Effect of deleting the disordered region of Stm1 on its co-purifying proteins in baker's yeast

Stm1 binds 80S ribosomes in yeast and is thought to help preserve them in an inactive state. This comparison sets anti-Myc pull-downs of a Stm1 variant lacking its intrinsically disordered region (deltaIDR) against pull-downs of full-length Stm1. Both were purified from Saccharomyces cerevisiae cells treated with cycloheximide, which stalls translation elongation. Differences between the two point to partners that depend on the disordered region.

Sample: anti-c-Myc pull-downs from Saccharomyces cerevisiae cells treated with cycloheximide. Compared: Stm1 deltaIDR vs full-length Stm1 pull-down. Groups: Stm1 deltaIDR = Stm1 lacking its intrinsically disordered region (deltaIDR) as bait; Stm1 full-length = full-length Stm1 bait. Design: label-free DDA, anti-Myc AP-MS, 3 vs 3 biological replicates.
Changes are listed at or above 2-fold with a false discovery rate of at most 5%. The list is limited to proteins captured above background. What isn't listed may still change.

Of 382 proteins compared, 1 was higher and 1 lower in “Stm1 deltaIDR” than in “Stm1 full-length”.

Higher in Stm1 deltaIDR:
{"symbol": "SSE1", "description": "Heat shock protein homolog SSE1", "factor": "2.4×", "consistent replicates": "3/3"}

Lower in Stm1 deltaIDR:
{"symbol": "QNS1", "name": "Glutamine-dependent NAD(+) synthetase", "factor": "2.2×", "consistent replicates": "3/3"}

Very few proteins differ between the two baits. The Hsp110 chaperone SSE1 is higher with the deletion variant and the NAD+ synthetase QNS1 is lower. Ribosomal proteins shift only slightly, which suggests that ribosome binding does not depend on the disordered region under these conditions.